# BRCC3 (BRCA1/BRCA2-containing complex, subunit 3) in Equus caballus

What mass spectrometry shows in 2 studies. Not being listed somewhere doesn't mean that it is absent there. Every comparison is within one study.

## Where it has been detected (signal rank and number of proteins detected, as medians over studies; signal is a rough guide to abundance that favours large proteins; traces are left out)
- left atrium [#2700 of 4500 (1 study)]
- right atrium [#3000 of 4800 (1 study)]
- superficial digital flexor tendon [#3000 of 4600 (1 study)]
- right ventricle [#3100 of 4600 (1 study)]